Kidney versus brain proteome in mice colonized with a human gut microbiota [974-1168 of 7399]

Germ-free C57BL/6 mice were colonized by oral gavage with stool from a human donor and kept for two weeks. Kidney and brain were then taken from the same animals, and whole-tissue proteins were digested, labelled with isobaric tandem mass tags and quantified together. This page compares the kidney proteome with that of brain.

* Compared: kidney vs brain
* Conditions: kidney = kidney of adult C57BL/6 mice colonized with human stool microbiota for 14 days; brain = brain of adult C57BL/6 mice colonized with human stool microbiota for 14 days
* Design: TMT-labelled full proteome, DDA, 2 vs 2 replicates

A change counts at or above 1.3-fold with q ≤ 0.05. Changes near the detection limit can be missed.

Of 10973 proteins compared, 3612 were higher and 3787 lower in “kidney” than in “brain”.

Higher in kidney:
* Mlec – Malectin [Q6ZQI3]	3.8x, 2/2 agree
* Slco3a1 – Solute carrier organic anion transporter family member 3A1 [Q8R3L5]	3.8x, 2/2 agree
* Saa1 – Serum amyloid A-1 protein [P05366]	3.8x, 2/2 agree
* Saa4 – Serum amyloid A-4 protein [P31532]	3.8x, 2/2 agree
* Adh7 – All-trans-retinol dehydrogenase [NAD(+)] ADH7 [Q64437]	3.8x, 2/2 agree
* Cgnl1 – Cingulin-like protein 1 [Q6AW69]	3.8x, 2/2 agree
* Ces1e – Carboxylesterase 1E [Q64176]	3.7x, 2/2 agree
* Ehd4 – EH domain-containing protein 4 [Q9EQP2]	3.7x, 2/2 agree
* Slc35a3 – UDP-N-acetylglucosamine transporter [Q8R1T4]	3.7x, 2/2 agree
* Aqp7 – Aquaporin-7 [O54794]	3.7x, 2/2 agree
* Xpnpep2 – Xaa-Pro aminopeptidase 2 [B1AVD1]	3.7x, 2/2 agree
* Nlrc4 – NLR family CARD domain-containing protein 4 [Q3UP24]	3.7x, 2/2 agree
* Slc14a2 – Urea transporter 2 [Q8R4T9]	3.7x, 2/2 agree
* Slc35d2 – Nucleotide sugar transporter SLC35D2 [Q762D5]	3.7x, 2/2 agree
* Ehd2 – EH domain-containing protein 2 [Q8BH64]	3.7x, 2/2 agree
* Sfxn2 – Sideroflexin-2 [Q925N2]	3.7x, 2/2 agree
* Ddx10 – Probable ATP-dependent RNA helicase DDX10 [Q80Y44]	3.7x, 2/2 agree
* Mccc2 – Methylcrotonoyl-CoA carboxylase beta chain, mitochondrial [Q3ULD5]	3.7x, 2/2 agree
* Adh1 – Alcohol dehydrogenase 1 [P00329]	3.7x, 2/2 agree
* Lrpap1 – Alpha-2-macroglobulin receptor-associated protein [P55302]	3.7x, 2/2 agree
* Nat2 – Arylamine N-acetyltransferase 2 [P50295]	3.7x, 2/2 agree
* Prom2 – Prominin-2 [Q3UUY6]	3.7x, 2/2 agree
* Pdp2 – [Pyruvate dehydrogenase [acetyl-transferring]]-phosphatase 2, mitochondrial [Q504M2]	3.7x, 2/2 agree
* Magt1 – Dolichyl-diphosphooligosaccharide--protein glycosyltransferase subunit MAGT1 [Q9CQY5]	3.7x, 2/2 agree
* Nudt6 – Nucleoside diphosphate-linked moiety X motif 6 [Q8CH40]	3.7x, 2/2 agree
* Slc25a45 – Solute carrier family 25 member 45 [Q8CFJ7]	3.7x, 2/2 agree
* Kmo – Kynurenine 3-monooxygenase [Q91WN4]	3.7x, 2/2 agree
* Ogn – Mimecan [Q62000]	3.6x, 2/2 agree
* Vwa8 – von Willebrand factor A domain-containing protein 8 [Q8CC88]	3.6x, 2/2 agree
* Snx9 – Sorting nexin-9 [Q91VH2]	3.6x, 2/2 agree
* Cltrn – Collectrin [Q9ESG4]	3.6x, 2/2 agree
* Lrrc66 – Leucine-rich repeat-containing protein 66 [Q8K0B3]	3.6x, 2/2 agree
* Ak4 – Adenylate kinase 4, mitochondrial [Q9WUR9]	3.6x, 2/2 agree
* Ahsg – Alpha-2-HS-glycoprotein [P29699]	3.6x, 2/2 agree
* Slc4a1 – Band 3 anion transport protein [P04919]	3.6x, 2/2 agree
* Emilin1 – EMILIN-1 [Q99K41]	3.6x, 2/2 agree
* Lama5 – Laminin subunit alpha-5 [Q61001]	3.6x, 2/2 agree
* Cd63 – CD63 antigen [P41731]	3.6x, 2/2 agree
* St14 – Suppressor of tumorigenicity 14 protein homolog [P56677]	3.6x, 2/2 agree
* Ethe1 – Persulfide dioxygenase ETHE1, mitochondrial [Q9DCM0]	3.6x, 2/2 agree
* Ighv1-31 – Immunoglobulin heavy variable 1-31 [A0A075B5V1]	3.6x, 2/2 agree
* Amy1 – Alpha-amylase 1 [P00687]	3.6x, 2/2 agree
* Akr1b7 – Aldo-keto reductase family 1 member B7 [P21300]	3.6x, 2/2 agree
* Nus1 – Dehydrodolichyl diphosphate synthase complex subunit Nus1 [Q99LJ8]	3.6x, 2/2 agree
* Anxa2 – Annexin A2 [P07356]	3.6x, 2/2 agree
* Azgp1 – Zinc-alpha-2-glycoprotein [Q64726]	3.6x, 2/2 agree
* Serpina3m – Serine protease inhibitor A3M [Q03734]	3.6x, 2/2 agree
* Gsdmc3 – Gasdermin-C3 [Q8CB12]	3.6x, 2/2 agree
* Treml1 – Trem-like transcript 1 protein [Q8K558]	3.5x, 2/2 agree
* Apoa1 – Apolipoprotein A-I [Q00623]	3.5x, 2/2 agree
* Pcca – Propionyl-CoA carboxylase alpha chain, mitochondrial [Q91ZA3]	3.5x, 2/2 agree
* Mmut – Methylmalonyl-CoA mutase, mitochondrial [P16332]	3.5x, 2/2 agree
* Casq2 – Calsequestrin-2 [O09161]	3.5x, 2/2 agree
* Acot1 – Acyl-coenzyme A thioesterase 1 [O55137]	3.5x, 2/2 agree
* Sarg – Specifically androgen-regulated gene protein [Q8BI29]	3.5x, 2/2 agree
* Odc1 – Ornithine decarboxylase [P00860]	3.5x, 2/2 agree
* P01637 – Ig kappa chain V-V region T1	3.5x, 2/2 agree
* Lrp10 – Low-density lipoprotein receptor-related protein 10 [Q7TQH7]	3.5x, 2/2 agree
* Map3k15 – Mitogen-activated protein kinase kinase kinase 15 [A2AQW0]	3.5x, 2/2 agree
* Wdr72 – WD repeat-containing protein 72 [D3YYM4]	3.5x, 2/2 agree
* Ift80 – Intraflagellar transport protein 80 homolog [Q8K057]	3.5x, 2/2 agree
* Mccc1 – Methylcrotonoyl-CoA carboxylase subunit alpha, mitochondrial [Q99MR8]	3.5x, 2/2 agree
* Ppic – Peptidyl-prolyl cis-trans isomerase C [P30412]	3.5x, 2/2 agree
* Lrrc19 – Leucine-rich repeat-containing protein 19 [Q8BZT5]	3.5x, 2/2 agree
* Ddo – D-aspartate oxidase [Q922Z0]	3.5x, 2/2 agree
* Abhd14a – Protein ABHD14A [Q922Q6]	3.5x, 2/2 agree
* Ctsa – Lysosomal protective protein [P16675]	3.5x, 2/2 agree
* S100a10 – Protein S100-A10 [P08207]	3.5x, 2/2 agree
* P01644 – Ig kappa chain V-V region HP R16.7	3.4x, 2/2 agree
* Afm – Afamin [O89020]	3.4x, 2/2 agree
* Tcn2 – Transcobalamin-2 [O88968]	3.4x, 2/2 agree
* Igkv9-124 – Immunoglobulin kappa chain variable 9-124 [A0A075B5K2]	3.4x, 2/2 agree
* Col2a1 – Collagen alpha-1(II) chain [P28481]	3.4x, 2/2 agree
* Lrrc1 – Leucine-rich repeat-containing protein 1 [Q80VQ1]	3.4x, 2/2 agree
* Slc29a3 – Equilibrative nucleoside transporter 3 [Q99P65]	3.4x, 2/2 agree
* Col4a4 – Collagen alpha-4(IV) chain [Q9QZR9]	3.4x, 2/2 agree
* Gstm2 – Glutathione S-transferase Mu 2 [P15626]	3.4x, 2/2 agree
* Slc16a4 – Monocarboxylate transporter 5 [Q8R0M8]	3.4x, 2/2 agree
* Plin1 – Perilipin-1 [Q8CGN5]	3.4x, 2/2 agree
* Npl – N-acetylneuraminate lyase [Q9DCJ9]	3.4x, 2/2 agree
* Elovl1 – Very long chain fatty acid elongase 1 [Q9JLJ5]	3.4x, 2/2 agree
* Hspg2 – Basement membrane-specific heparan sulfate proteoglycan core protein [Q05793]	3.4x, 2/2 agree
* Galnt1 – Polypeptide N-acetylgalactosaminyltransferase 1 [O08912]	3.4x, 2/2 agree
* Icam1 – Intercellular adhesion molecule 1 [P13597]	3.4x, 2/2 agree
* Clybl – Citramalyl-CoA lyase, mitochondrial [Q8R4N0]	3.4x, 2/2 agree
* Q8BGN9 – Required for drug-induced death protein 1	3.4x, 2/2 agree
* Yif1a – Protein YIF1A [Q91XB7]	3.4x, 2/2 agree
* Adgrl4 – Adhesion G protein-coupled receptor L4 [Q923X1]	3.4x, 2/2 agree
* Apoc1 – Apolipoprotein C-I [P34928]	3.4x, 2/2 agree
* Fetub – Fetuin-B [Q9QXC1]	3.4x, 2/2 agree
* Taf3 – Transcription initiation factor TFIID subunit 3 [Q5HZG4]	3.4x, 2/2 agree
* Fgb – Fibrinogen beta chain [Q8K0E8]	3.4x, 2/2 agree
* Lgals12 – Galectin-12 [Q91VD1]	3.4x, 2/2 agree
* Nit1 – Deaminated glutathione amidase [Q8VDK1]	3.4x, 2/2 agree
* Sfxn1 – Sideroflexin-1 [Q99JR1]	3.4x, 2/2 agree
* S100a6 – Protein S100-A6 [P14069]	3.4x, 2/2 agree
* Txndc17 – Thioredoxin domain-containing protein 17 [Q9CQM5]	3.4x, 2/2 agree
* Tmem19 – Transmembrane protein 19 [Q91W52]	3.4x, 2/2 agree

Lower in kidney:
* Srcin1 – SRC kinase signaling inhibitor 1 [Q9QWI6]	5.2x, 2/2 agree
* Tmod2 – Tropomodulin-2 [Q9JKK7]	5.2x, 2/2 agree
* Stmn1 – Stathmin [P54227]	5.2x, 2/2 agree
* Nrxn3 – Neurexin-3 [Q6P9K9]	5.2x, 2/2 agree
* Ca11 – Carbonic anhydrase-related protein 11 [O70354]	5.2x, 2/2 agree
* Dagla – Diacylglycerol lipase-alpha [Q6WQJ1]	5.2x, 2/2 agree
* Glul – Glutamine synthetase [P15105]	5.2x, 2/2 agree
* Rims3 – Regulating synaptic membrane exocytosis protein 3 [Q80U57]	5.2x, 2/2 agree
* Efhd2 – EF-hand domain-containing protein D2 [Q9D8Y0]	5.2x, 2/2 agree
* Lzts1 – Leucine zipper putative tumor suppressor 1 [P60853]	5.2x, 2/2 agree
* Luzp2 – Leucine zipper protein 2 [Q8BGY3]	5.2x, 2/2 agree
* Hcn4 – Potassium/sodium hyperpolarization-activated cyclic nucleotide-gated channel 4 [O70507]	5.2x, 2/2 agree
* Ca10 – Carbonic anhydrase-related protein 10 [P61215]	5.2x, 2/2 agree
* Cacna2d3 – Voltage-dependent calcium channel subunit alpha-2/delta-3 [Q9Z1L5]	5.2x, 2/2 agree
* Fabp7 – Fatty acid-binding protein, brain [P51880]	5.2x, 2/2 agree
* Rgs9 – Regulator of G-protein signaling 9 [O54828]	5.2x, 2/2 agree
* Syt11 – Synaptotagmin-11 [Q9R0N3]	5.2x, 2/2 agree
* Eif5a2 – Eukaryotic translation initiation factor 5A-2 [Q8BGY2]	5.1x, 2/2 agree
* Ctnnd2 – Catenin delta-2 [O35927]	5.1x, 2/2 agree
* Grm7 – Metabotropic glutamate receptor 7 [Q68ED2]	5.1x, 2/2 agree
* Sstr2 – Somatostatin receptor type 2 [P30875]	5.1x, 2/2 agree
* Alg6 – Dolichyl pyrophosphate Man9GlcNAc2 alpha-1,3-glucosyltransferase [Q3TAE8]	5.1x, 2/2 agree
* Slc1a6 – Excitatory amino acid transporter 4 [O35544]	5.1x, 2/2 agree
* Map7d2 – MAP7 domain-containing protein 2 [A2AG50]	5.1x, 2/2 agree
* Unc13a – Protein unc-13 homolog A [Q4KUS2]	5.1x, 2/2 agree
* Slc23a2 – Solute carrier family 23 member 2 [Q9EPR4]	5.1x, 2/2 agree
* Rab6b – Ras-related protein Rab-6B [P61294]	5.1x, 2/2 agree
* Cck – Cholecystokinin [P09240]	5.1x, 2/2 agree
* Kifc2 – Kinesin-like protein KIFC2 [O08672]	5.1x, 2/2 agree
* Camk4 – Calcium/calmodulin-dependent protein kinase type IV [P08414]	5.1x, 2/2 agree
* Napg – Gamma-soluble NSF attachment protein [Q9CWZ7]	5.1x, 2/2 agree
* Madd – MAP kinase-activating death domain protein [Q80U28]	5.1x, 2/2 agree
* Slc18a2 – Synaptic vesicular amine transporter [Q8BRU6]	5.1x, 2/2 agree
* Tubb4a – Tubulin beta-4A chain [Q9D6F9]	5.1x, 2/2 agree
* Plxna4 – Plexin-A4 [Q80UG2]	5.1x, 2/2 agree
* Ttyh1 – Protein tweety homolog 1 [Q9D3A9]	5.1x, 2/2 agree
* Ptp4a3 – Protein tyrosine phosphatase type IVA 3 [Q9D658]	5.1x, 2/2 agree
* Ppp3cb – Serine/threonine-protein phosphatase 2B catalytic subunit beta isoform [P48453]	5.1x, 2/2 agree
* Kcnip4 – Kv channel-interacting protein 4 [Q6PHZ8]	5.1x, 2/2 agree
* Pcdhac2 – Protocadherin alpha C2 [Q91Y09]	5.1x, 2/2 agree
* Exog – Nuclease EXOG, mitochondrial [Q8C163]	5x, 2/2 agree
* Lrrc24 – Leucine-rich repeat-containing protein 24 [Q8BHA1]	5x, 2/2 agree
* Tmem132b – Transmembrane protein 132B [F7BAB2]	5x, 2/2 agree
* Fbxl16 – F-box/LRR-repeat protein 16 [A2RT62]	5x, 2/2 agree
* Wscd1 – Sialate:O-sulfotransferase 1 [Q80XH4]	5x, 2/2 agree
* Olfm3 – Noelin-3 [P63056]	5x, 2/2 agree
* Rapgef4 – Rap guanine nucleotide exchange factor 4 [Q9EQZ6]	5x, 2/2 agree
* Scgn – Secretagogin [Q91WD9]	5x, 2/2 agree
* Evl – Ena/VASP-like protein [P70429]	5x, 2/2 agree
* Tmem263 – Transmembrane protein 263 [Q9DAM7]	5x, 2/2 agree
* Th – Tyrosine 3-monooxygenase [P24529]	5x, 2/2 agree
* Ggt7 – Glutathione hydrolase 7 [Q99JP7]	5x, 2/2 agree
* Cntnap1 – Contactin-associated protein 1 [O54991]	5x, 2/2 agree
* Septin7 – Septin-7 [O55131]	5x, 2/2 agree
* Lin7a – Protein lin-7 homolog A [Q8JZS0]	5x, 2/2 agree
* Dcx – Neuronal migration protein doublecortin [O88809]	5x, 2/2 agree
* Erc2 – ERC protein 2 [Q6PH08]	5x, 2/2 agree
* Slc2a13 – Proton myo-inositol cotransporter [Q3UHK1]	5x, 2/2 agree
* Slc4a10 – Sodium-driven chloride bicarbonate exchanger [Q5DTL9]	5x, 2/2 agree
* Cit – Citron Rho-interacting kinase [P49025]	5x, 2/2 agree
* Slc7a14 – Solute carrier family 7 member 14 [Q8BXR1]	5x, 2/2 agree
* Q8BWG4 – Uncharacterized protein KIAA1755 homolog	5x, 2/2 agree
* Scai – Protein SCAI [Q8C8N2]	5x, 2/2 agree
* Ap3m2 – AP-3 complex subunit mu-2 [Q8R2R9]	5x, 2/2 agree
* Cyria – CYFIP-related Rac1 interactor A [Q8BHZ0]	5x, 2/2 agree
* Prr36 – Proline-rich 36 [E9PV26]	5x, 2/2 agree
* Gria1 – Glutamate receptor 1 [P23818]	5x, 2/2 agree
* Cacnb1 – Voltage-dependent L-type calcium channel subunit beta-1 [Q8R3Z5]	5x, 2/2 agree
* Rgs7 – Regulator of G-protein signaling 7 [O54829]	4.9x, 2/2 agree
* Apbb1 – Amyloid beta precursor protein binding family B member 1 [Q9QXJ1]	4.9x, 2/2 agree
* Slc18a3 – Vesicular acetylcholine transporter [O35304]	4.9x, 2/2 agree
* Fam81a – Protein FAM81A [Q3UXZ6]	4.9x, 2/2 agree
* Cadps2 – Calcium-dependent secretion activator 2 [Q8BYR5]	4.9x, 2/2 agree
* Ak5 – Adenylate kinase isoenzyme 5 [Q920P5]	4.9x, 2/2 agree
* Homer1 – Homer protein homolog 1 [Q9Z2Y3]	4.9x, 2/2 agree
* Rap2a – Ras-related protein Rap-2a [Q80ZJ1]	4.9x, 2/2 agree
* Syngr1 – Synaptogyrin-1 [O55100]	4.9x, 2/2 agree
* Slc4a8 – Electroneutral sodium bicarbonate exchanger 1 [Q8JZR6]	4.9x, 2/2 agree
* Pfkm – ATP-dependent 6-phosphofructokinase, muscle type [P47857]	4.9x, 2/2 agree
* Pgbd5 – PiggyBac transposable element-derived protein 5 [D3YZI9]	4.9x, 2/2 agree
* Fbxo41 – F-box only protein 41 [Q6NS60]	4.9x, 2/2 agree
* Rtn1 – Reticulon-1 [Q8K0T0]	4.9x, 2/2 agree
* Rgs7bp – Regulator of G-protein signaling 7-binding protein [Q8BQP9]	4.8x, 2/2 agree
* Gprasp1 – G-protein coupled receptor-associated sorting protein 1 [Q5U4C1]	4.8x, 2/2 agree
* Necab2 – N-terminal EF-hand calcium-binding protein 2 [Q91ZP9]	4.8x, 2/2 agree
* Phgdh – D-3-phosphoglycerate dehydrogenase [Q61753]	4.8x, 2/2 agree
* Cd276 – CD276 antigen [Q8VE98]	4.8x, 2/2 agree
* Bcl11a – BCL11 transcription factor A [Q9QYE3]	4.8x, 2/2 agree
* Plcl2 – Inactive phospholipase C-like protein 2 [Q8K394]	4.8x, 2/2 agree
* Scg3 – Secretogranin-3 [P47867]	4.8x, 2/2 agree
* Sidt1 – SID1 transmembrane family member 1 [Q6AXF6]	4.8x, 2/2 agree
* Camk2d – Calcium/calmodulin-dependent protein kinase type II subunit delta [Q6PHZ2]	4.8x, 2/2 agree
* Mtcl3 – Microtubule cross-linking factor 3 [Q6NZL0]	4.8x, 2/2 agree
* Orai2 – Protein orai-2 [Q8BH10]	4.8x, 2/2 agree
* Shank1 – SH3 and multiple ankyrin repeat domains protein 1 [D3YZU1]	4.8x, 2/2 agree
* Anks1b – Ankyrin repeat and sterile alpha motif domain-containing protein 1B [Q8BIZ1]	4.8x, 2/2 agree
* Atl1 – Atlastin-1 [Q8BH66]	4.8x, 2/2 agree